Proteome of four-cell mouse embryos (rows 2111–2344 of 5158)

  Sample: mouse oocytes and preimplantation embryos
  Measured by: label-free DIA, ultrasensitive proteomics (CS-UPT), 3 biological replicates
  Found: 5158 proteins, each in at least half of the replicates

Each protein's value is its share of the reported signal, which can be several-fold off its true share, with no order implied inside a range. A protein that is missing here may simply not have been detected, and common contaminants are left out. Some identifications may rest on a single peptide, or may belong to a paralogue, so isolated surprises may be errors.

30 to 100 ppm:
sn-1-specific diacylglycerol lipase ABHD11 (Abhd11) [Q8K4F5]; Short-chain specific acyl-CoA dehydrogenase, mitochondrial (Acads) [Q07417]; Medium-chain acyl-CoA ligase ACSF2, mitochondrial (Acsf2) [Q8VCW8]; Acylphosphatase-1 (Acyp1) [P56376]; Axin interactor, dorsalization-associated protein (Aida) [Q8C4Q6]; Adenylate kinase isoenzyme 6 (Ak6) [Q8VCP8]; Dolichyl-phosphate beta-glucosyltransferase (Alg5) [Q9DB25]; AMP deaminase 3 (Ampd3) [O08739]; DCC-interacting protein 13-alpha (Appl1) [Q8K3H0]; ADP-ribosylation factor GTPase-activating protein 3 (Arfgap3) [Q9D8S3]; ATPase family AAA domain-containing protein 3A (Atad3a) [Q925I1]; Ubiquitin-like-conjugating enzyme ATG3 (Atg3) [Q9CPX6]; Ubiquitin-like modifier-activating enzyme ATG7 (Atg7) [Q9D906]; Atlastin-3 (Atl3) [Q91YH5]; Plasma membrane calcium-transporting ATPase 4 (Atp2b4) [Q6Q477]; ATP synthase F(0) complex subunit j, mitochondrial (Atp5mj) [P56379]; Late secretory pathway protein AVL9 homolog (Avl9) [Q80U56]; Beta-1,4-galactosyltransferase 2 (B4galt2) [Q9Z2Y2]; B-cell CLL/lymphoma 7 protein family member C (Bcl7c) [O08664]; D-beta-hydroxybutyrate dehydrogenase, mitochondrial (Bdh1) [Q80XN0]; Calcium-binding protein 39-like (Cab39l) [Q9DB16]; Protein CASC3 (Casc3) [Q8K3W3]; Carbonyl reductase [NADPH] 3 (Cbr3) [Q8K354]; Coiled-coil domain-containing protein 186 (Ccdc186) [Q8C9S4].
Vacuolar fusion protein CCZ1 homolog (Ccz1) [Q8C1Y8]; Parafibromin (Cdc73) [Q8JZM7]; Ceramide transfer protein (Cert1) [Q9EQG9]; Calcium homeostasis endoplasmic reticulum protein (Cherp) [Q8CGZ0]; Charged multivesicular body protein 5 (Chmp5) [Q9D7S9]; Cyclin-dependent kinases regulatory subunit 2 (Cks2) [P56390]; CLIP-associating protein 2 (Clasp2) [Q8BRT1]; Putative lipid scramblase CLPTM1 (Clptm1) [Q8VBZ3]; Conserved oligomeric Golgi complex subunit 3 (Cog3) [Q8CI04]; Conserved oligomeric Golgi complex subunit 4 (Cog4) [Q8R1U1]; Ubiquinone biosynthesis protein COQ9, mitochondrial (Coq9) [Q8K1Z0]; Carboxypeptidase A1 (Cpa1) [Q7TPZ8]; Cleavage and polyadenylation specificity factor subunit 3 (Cpsf3) [Q9QXK7]; Quinone oxidoreductase (Cryz) [P47199]; Cysteine and glycine-rich protein 2 (Csrp2) [P97314]; Cystathionine gamma-lyase (Cth) [Q8VCN5]; (E2-independent) E3 ubiquitin-conjugating enzyme FATS (D7Ertd443e) [D2J0Y4]; DEP domain-containing protein 7 (Depdc7) [Q91WS7]; Deoxyribose-phosphate aldolase (Dera) [Q91YP3]; 7-dehydrocholesterol reductase (Dhcr7) [O88455]; Diablo IAP-binding mitochondrial protein (Diablo) [Q9JIQ3]; Disco-interacting protein 2 homolog B (Dip2b) [Q3UH60]; Dynein axonemal light chain 4 (Dnal4) [Q9DCM4]; Deoxyhypusine hydroxylase (Dohh) [Q99LN9].
Ethylmalonyl-CoA decarboxylase (Echdc1) [Q9D9V3]; Endothelial differentiation-related factor 1 (Edf1) [Q9JMG1]; Eukaryotic translation elongation factor 1 epsilon-1 (Eef1e1) [Q9D1M4]; Egl nine homolog 1 (Egln1) [Q91YE3]; Epidermal growth factor receptor kinase substrate 8 (Eps8) [Q08509]; Extended synaptotagmin-2 (Esyt2) [Q3TZZ7]; Persulfide dioxygenase ETHE1, mitochondrial (Ethe1) [Q9DCM0]; Histone-lysine N-methyltransferase EZH2 (Ezh2) [Q61188]; Coagulation factor X (F10) [O88947]; FAS-associated factor 2 (Faf2) [Q3TDN2]; L-fucose kinase (Fcsk) [Q7TMC8]; Ferredoxin-2, mitochondrial (Fdx2) [Q9CPW2]; Mitochondrial fission 1 protein (Fis1) [Q9CQ92]; FYVE and coiled-coil domain-containing protein 1 (Fyco1) [Q8VDC1]; GTPase-activating protein and VPS9 domain-containing protein 1 (Gapvd1) [Q6PAR5]; Geranylgeranyl pyrophosphate synthase (Ggps1) [Q9WTN0]; Growth hormone-inducible transmembrane protein (Ghitm) [Q91VC9]; Golgi SNAP receptor complex member 2 (Gosr2) [O35166]; G-protein coupled receptor 161 (Gpr161) [B2RPY5]; Glutathione S-transferase kappa 1 (Gstk1) [Q9DCM2]; GTP-binding protein 1 (Gtpbp1) [O08582]; GTP-binding protein 4 (Gtpbp4) [Q99ME9]; Guanylate kinase (Guk1) [Q64520]; Hydroxyacyl-coenzyme A dehydrogenase, mitochondrial (Hadh) [Q61425].
Hepatoma-derived growth factor-related protein 2 (Hdgfl2) [Q3UMU9]; Adenosine 5'-monophosphoramidase HINT3 (Hint3) [Q9CPS6]; Hydroxymethylglutaryl-CoA lyase, mitochondrial (Hmgcl) [P38060]; Heterogeneous nuclear ribonucleoprotein D-like (Hnrnpdl) [Q9Z130]; Inactive hydroxysteroid dehydrogenase-like protein 1 (Hsdl1) [Q8BTX9]; Heat shock protein beta-1 (Hspb1) [P14602]; Huntingtin (Htt) [P42859]; Immunoglobulin superfamily member 3 (Igsf3) [Q6ZQA6]; Interleukin-10 receptor subunit beta (Il10rb) [Q61190]; Integrin-linked kinase-associated serine/threonine phosphatase 2C (Ilkap) [Q8R0F6]; Inositol monophosphatase 2 (Impa2) [Q91UZ5]; Inosine-5'-monophosphate dehydrogenase 1 (Impdh1) [P50096]; Phosphatidylinositol 3,4,5-trisphosphate 5-phosphatase 2 (Inppl1) [Q6P549]; Interferon regulatory factor 3 (Irf3) [P70671]; Isochorismatase domain-containing protein 1 (Isoc1) [Q91V64]; Integrin beta-5 (Itgb5) [O70309]; Lysine-specific demethylase 6A (Kdm6a) [O70546]; Kinesin-like protein KIF20A (Kif20a) [P97329]; Kinesin-1 heavy chain (Kif5b) [Q61768]; Kinesin-like protein KIFC1 (Kifc1) [Q9QWT9]; Lysosomal-associated transmembrane protein 4B (Laptm4b) [Q91XQ6]; Ribosomal biogenesis protein LAS1L (Las1l) [A2BE28]; Galectin-like protein 2 (Lgalsl2) [Q7TPX9]; Lysophosphatidylcholine acyltransferase 1 (Lpcat1) [Q3TFD2].
Alpha-2-macroglobulin receptor-associated protein (Lrpap1) [P55302]; Microtubule-actin cross-linking factor 1, isoforms 1/2/3/4 (Macf1) [Q9QXZ0]; MAD2L1-binding protein (Mad2l1bp) [Q9DCX1]; Matrin-3 (Matr3) [Q8K310]; Induced myeloid leukemia cell differentiation protein Mcl-1 homolog (Mcl1) [P97287]; Malignant T-cell-amplified sequence 1 (Mcts1) [Q9DB27]; Methyltransferase-like 26 (Mettl26) [Q9DCS2]; E3 ubiquitin-protein ligase Midline-1 (Mid1) [O70583]; Mitochondrial dynamics protein MID51 (Mief1) [Q8BGV8]; MOB kinase activator 1B (Mob1b/Mob1a) [Q8BPB0]; MOB-like protein phocein (Mob4) [Q6PEB6]; Protein MON2 homolog (Mon2) [Q80TL7]; Mitochondrial pyruvate carrier 2 (Mpc2) [Q9D023]; MutS protein homolog 4 (Msh4) [Q99MT2]; Methionine-R-sulfoxide reductase B3, mitochondrial (Msrb3) [Q8BU85]; Cytochrome c oxidase subunit 1 (Mtco1) [P00397]; c-Myc-binding protein (Mycbp) [Q9EQS3]; Gamma-soluble NSF attachment protein (Napg) [Q9CWZ7]; Probable N-acetyltransferase 14 (Nat14) [Q8BVG8]; Protein NATD1 (Natd1) [Q9DBW3]; SH2/SH3 adapter protein Nck1 (Nck1) [Q99M51]; Arginine-hydroxylase NDUFAF5, mitochondrial (Ndufaf5) [A2APY7]; Protein arginine methyltransferase NDUFAF7, mitochondrial (Ndufaf7) [Q9CWG8]; NADH dehydrogenase [ubiquinone] iron-sulfur protein 4, mitochondrial (Ndufs4) [Q9CXZ1].
Merlin (Nf2) [P46662]; NFU1 iron-sulfur cluster scaffold homolog, mitochondrial (Nfu1) [Q9QZ23]; Glycylpeptide N-tetradecanoyltransferase 1 (Nmt1) [O70310]; Nuclear receptor-binding factor 2 (Nrbf2) [Q8VCQ3]; Mitochondrial coenzyme A diphosphatase NUDT8 (Nudt8) [Q9CR24]; Nucleoporin p58/p45 (Nup58) [Q8R332]; Ornithine decarboxylase antizyme 3 (Oaz3) [Q9R109]; Oocyte-secreted protein 3 (Oosp3) [G5E8D7]; Ubiquitin thioesterase otulin (Otulin) [Q3UCV8]; Mitochondrial inner membrane protein OXA1L (Oxa1l) [Q8BGA9]; Polyadenylate-binding protein-interacting protein 1 (Paip1) [Q8VE62]; PAN2-PAN3 deadenylation complex subunit Pan3 (Pan3) [Q640Q5]; InaD-like protein (Patj) [Q63ZW7]; Pterin-4-alpha-carbinolamine dehydratase 2 (Pcbd2) [Q9CZL5]; Protein-L-isoaspartate(D-aspartate) O-methyltransferase (Pcmt1) [P23506]; Programmed cell death protein 10 (Pdcd10) [Q8VE70]; [Pyruvate dehydrogenase [acetyl-transferring]]-phosphatase 1, mitochondrial (Pdp1) [Q3UV70]; Peroxisomal ATPase PEX1 (Pex1) [Q5BL07]; ATP-dependent 6-phosphofructokinase, platelet type (Pfkp) [Q9WUA3]; 1-phosphatidylinositol 3-phosphate 5-kinase (Pikfyve) [Q9Z1T6]; Phosphatidylinositol 5-phosphate 4-kinase type-2 alpha (Pip4k2a) [O70172]; Lysosomal phospholipase A and acyltransferase (Pla2g15) [Q8VEB4]; 1-phosphatidylinositol 4,5-bisphosphate phosphodiesterase eta-1 (Plch1) [Q4KWH5]; Mitochondrial-processing peptidase subunit alpha (Pmpca) [Q9DC61].
Mitochondrial-processing peptidase subunit beta (Pmpcb) [Q9CXT8]; Purine nucleoside phosphorylase (Pnp) [P23492]; Protein phosphatase 1 regulatory subunit 21 (Ppp1r21) [Q3TDD9]; U4/U6 small nuclear ribonucleoprotein Prp3 (Prpf3) [Q922U1]; Pre-mRNA-processing factor 6 (Prpf6) [Q91YR7]; Peroxiredoxin-like 2A (Prxl2a) [Q9CYH2]; Proteasome assembly chaperone 2 (Psmg2) [Q9EST4]; Prostaglandin reductase 2 (Ptgr2) [Q8VDQ1]; Tyrosine-protein phosphatase non-receptor type 1 (Ptpn1) [P35821]; Tyrosine-protein phosphatase non-receptor type 2 (Ptpn2) [Q06180]; Uncharacterized protein C11orf98 homolog (Q9D937); Ras-related protein Rab-10 (Rab10) [P61027]; Ras-related protein Rab-20 (Rab20) [P35295]; Ras-related protein Rab-32 (Rab32) [Q9CZE3]; Ras-related protein Rab-38 (Rab38) [Q8QZZ8]; E3 SUMO-protein ligase RanBP2 (Ranbp2) [Q9ERU9]; RNA-binding protein 42 (Rbm42) [Q91V81]; Retinol dehydrogenase 14 (Rdh14) [Q9ERI6]; Receptor expression-enhancing protein 6 (Reep6) [Q9JM62]; Oligoribonuclease, mitochondrial (Rexo2) [Q9D8S4]; Replication factor C subunit 3 (Rfc3) [Q8R323]; N-acetylaspartylglutamate synthase A (Rimkla) [Q6PFX8]; Regulator of microtubule dynamics protein 1 (Rmdn1) [Q9DCV4]; RING finger protein 122 (Rnf122) [Q8BP31].
E3 ubiquitin-protein ligase RING2 (Rnf2) [Q9CQJ4]; Ribonuclease inhibitor (Rnh1) [Q91VI7]; mRNA cap guanine-N(7) methyltransferase (Rnmt) [Q9D0L8]; Rho-associated protein kinase 2 (Rock2) [P70336]; Large ribosomal subunit protein uL14 (Rpl23) [P62830]; Ras-related protein R-Ras2 (Rras2) [P62071]; Ribosome-binding protein 1 (Rrbp1) [Q99PL5]; RRP12-like protein (Rrp12) [Q6P5B0]; SR-related and CTD-associated factor 4 (Scaf4) [Q7TSH6]; Secretory carrier-associated membrane protein 5 (Scamp5) [Q9JKD3]; Scavenger receptor class B member 1 (Scarb1) [Q61009]; Syntenin-2 (Sdcbp2) [Q99JZ0]; SEC23-interacting protein (Sec23ip) [Q6NZC7]; Translocation protein SEC63 homolog (Sec63) [Q8VHE0]; Selenoprotein W (Selenow) [P63300]; SAGA-associated factor 29 (Sgf29) [Q9DA08]; SH2 domain-containing protein 3C (Sh2d3c) [Q9QZS8]; Endophilin-B1 (Sh3glb1) [Q9JK48]; Shootin-1 (Shtn1) [Q8K2Q9]; Paired amphipathic helix protein Sin3a (Sin3a) [Q60520]; SKA complex subunit 3 (Ska3) [Q8C263]; Probable proton-coupled zinc antiporter SLC30A3 (Slc30a3) [P97441]; Sodium- and chloride-dependent glycine transporter 1 (Slc6a9) [P28571]; Slit homolog 2 protein (Slit2) [Q9R1B9].
SWI/SNF complex subunit SMARCC1 (Smarcc1) [P97496]; Small integral membrane protein 8 (Smim8) [Q9CQQ0]; U1 small nuclear ribonucleoprotein 70 kDa (Snrnp70) [Q62376]; Small nuclear ribonucleoprotein Sm D1 (Snrpd1) [P62315]; Sorting nexin-11 (Snx11) [Q91WL6]; Sorting nexin-27 (Snx27) [Q3UHD6]; Sperm-associated antigen 5 (Spag5) [Q7TME2]; Mitochondrial inner membrane m-AAA protease component paraplegin (Spg7) [Q3ULF4]; Protein spinster homolog 1 (Spns1) [Q8R0G7]; Secreted phosphoprotein 24 (Spp2) [Q8K1I3]; Sepiapterin reductase (Spr) [Q64105]; SRSF protein kinase 2 (Srpk2) [O54781]; Striatin-interacting protein 1 (Strip1) [Q8C079]; Syntaxin-7 (Stx7) [O70439]; Syntaxin-binding protein 6 (Stxbp6) [Q8R3T5]; Surfeit locus protein 1 (Surf1) [P09925]; KICSTOR complex protein SZT2 (Szt2) [A2A9C3]; TBC1 domain family member 17 (Tbc1d17) [Q8BYH7]; TBC1 domain family member 9B (Tbc1d9b) [Q5SVR0]; Transcription elongation regulator 1 (Tcerg1) [Q8CGF7]; Thymidine kinase 2, mitochondrial (Tk2) [Q9R088]; Translation machinery-associated protein 7 (Tma7) [Q8K003]; Transmembrane protein 168 (Tmem168) [Q91VX9]; Transportin-2 (Tnpo2) [Q99LG2].
Trafficking protein particle complex subunit 11 (Trappc11) [B2RXC1]; Triple QxxK/R motif-containing protein (Triqk) [B2B9E1]; Tubby-related protein 3 (Tulp3) [O88413]; Thioredoxin domain-containing protein 9 (Txndc9) [Q9CQ79]; U2 snRNP-associated SURP motif-containing protein (U2surp) [Q6NV83]; Ubiquitin-associated domain-containing protein 1 (Ubac1) [Q8VDI7]; Ubiquitin-associated domain-containing protein 2 (Ubac2) [Q8R1K1]; Ubiquitin carboxyl-terminal hydrolase 2 (Usp2) [O88623]; Ubiquitin carboxyl-terminal hydrolase 47 (Usp47) [Q8BY87]; UDP-glucuronic acid decarboxylase 1 (Uxs1) [Q91XL3]; Vacuolar protein sorting-associated protein 11 homolog (Vps11) [Q91W86]; Vacuolar protein sorting-associated protein 51 homolog (Vps51) [Q3UVL4]; Exportin-5 (Xpo5) [Q924C1]; DNA repair protein XRCC4 (Xrcc4) [Q924T3]; Zinc finger C2HC domain-containing protein 1A (Zc2hc1a) [Q8BJH1]; AN1-type zinc finger protein 6 (Zfand6) [Q9DCH6]; Zinc finger protein 638 (Znf638) [Q61464]; Zinc finger protein 706 (Znf706) [Q9D115].